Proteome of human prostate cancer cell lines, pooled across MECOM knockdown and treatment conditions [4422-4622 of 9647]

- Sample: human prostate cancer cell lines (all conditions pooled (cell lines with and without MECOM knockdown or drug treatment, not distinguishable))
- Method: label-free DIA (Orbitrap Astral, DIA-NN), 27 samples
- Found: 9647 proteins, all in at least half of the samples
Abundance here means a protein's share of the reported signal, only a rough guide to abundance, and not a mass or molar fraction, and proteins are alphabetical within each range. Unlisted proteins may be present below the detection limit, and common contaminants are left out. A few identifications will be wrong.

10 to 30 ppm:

- ABHD5
- ADAM9
- ADPGK
- ANKLE2
- ANLN
- ANO6
- APTX
- ARHGAP5
- ARIH2
- ASDURF
- ATF7
- ATG16L1
- ATG7
- AVEN
- BET1
- BLOC1S1
- BNIP5
- BORCS6
- C2CD2L
- C9orf40
- CAMK1
- CCDC150
- CCDC167
- CCSER1
- CCZ1B/CCZ1
- CDC23
- CDC45
- CDH2
- CDKAL1
- CGREF1
- CHD2
- CHEK1
- CKM
- COBLL1
- COG8
- CREBBP
- CTH
- DAXX
- DCTN5
- DDX11L8
- DDX59
- DERL2
- DIPK2A
- DMAC2L
- DNAJB14
- DNMT3A
- DTNB
- DUSP12
- EBAG9
- ELP5
- EMC9
- EPS8
- FAM177A1
- FAM8A1
- FDX2
- FIBP
- GALNT3
- GCC2
- GET1
- GNB1L
- GPATCH8
- HAUS1
- HAUS5
- HAUS8
- HDAC3
- HIF1AN
- HMOX1
- HSCB
- INIP
- IRF6
- KATNA1
- KLHDC4
- KNOP1
- KTI12
- LAMC1
- LANCL2
- LPCAT3
- LRRC7
- LRRFIP2
- LYN
- MAD2L2
- MANBA
- MAP2K7
- MAPK8
- MBP
- MDN1
- MEAF6
- MEAK7
- MED15
- METTL2B
- MGMT
- MICALL1
- MIER3
- MIS12
- MRM2
- MTCL2
- MTERF4
- MTFP1
- MTHFSD
- MTIF3
- MTMR1
- MTMR6
- NAA16
- NAA80
- NCAPG2
- NDC80
- NDUFAF1
- NEPRO
- NEU1
- NOA1
- NSD3
- NUBPL
- NUP42
- NVL
- ORC6
- PALS1
- PCDHB2
- PCLO
- PDE5A
- PDSS2
- PEX11B
- PFKFB4
- PIK3AP1
- PISD
- PLSCR3
- PML
- POGLUT2
- POLE
- PPM1H
- PRR36
- PSEN1
- RAB12
- RAB3B
- RAD1
- RALBP1
- RALGAPB
- RANBP10
- RBM45
- REL
- RETSAT
- RINT1
- RIPK1
- RNF220
- RRAS2
- RRP36
- RTL8A
- RUSC1
- SAMHD1
- SAP130
- SCIN
- SEC14L2
- SELENOO
- SFSWAP
- SLC33A1
- SLC38A7
- SLC67A1
- SLC7A11
- SLC9A1
- SLFN5
- SLIT2
- SLMAP
- SNIP1
- SNX17
- SPAST
- SPATS2
- SPG7
- ST14
- STIM2
- STX6
- TADA2B
- TBC1D1
- TBC1D13
- TBK1
- TCEAL3
- TCTN3
- TIMM29
- TMEM41A
- TMF1
- TOR2A
- TTC19
- TTC27
- TTF2
- TTI1
- UBXN6
- UFSP2
- UNC13B
- USP16
- USP24
- VARS2
- WAPL
- WASF1
- WDR4
- WDR73
- XIAP
- XPO6
- XRCC4
- YEATS2
- ZC3H7A
- ZDHHC20
- ZMIZ2
- ZNF143